# Escherichia coli ybaQ Uncharacterized HTH-type transcriptional regulator YbaQ

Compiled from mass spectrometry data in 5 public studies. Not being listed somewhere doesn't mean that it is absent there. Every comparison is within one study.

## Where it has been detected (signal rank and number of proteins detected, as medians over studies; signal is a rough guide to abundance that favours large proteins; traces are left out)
  cultured cells; rank 1400 of 2100 (1 study)
  cultured cells (Escherichia coli with Escherichia virus T7); rank 1600 of 2700 (1 study)

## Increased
  Escherichia coli K-12 MG1655 cells grown in MOPS glucose minimal medium | aerobic vs anaerobic growth, wild type | 1.9× (n=3)
  Escherichia coli K-12 MG1655 cultures | lon E240K suppressor vs rnpA49 parent, both at 40 C | 1.3× (n=2)
  Escherichia coli K-12 MG1655 cultures | 5x rnpA49 amplification vs rnpA49 parent, both at 40 C | 1.6× (n=2)

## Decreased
  Escherichia coli K-12 cells | norvaline added vs no addition, editing-deficient IleRS | 1.6× (n=4)